Title: Drosophila melanogaster FBgn0053978, Uncharacterized protein, isoform C

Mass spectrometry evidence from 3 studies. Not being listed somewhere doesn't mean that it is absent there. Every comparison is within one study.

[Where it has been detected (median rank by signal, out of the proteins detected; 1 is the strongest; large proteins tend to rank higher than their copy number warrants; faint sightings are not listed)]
• prepupa: #2700 of 6900 (1 study)
• larva: #2600 of 5100 (2 studies, 2200 to 3100)

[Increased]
• salm knockdown vs wild type, in indirect flight muscles of adult Drosophila melanogaster: 4.5-fold (n=2)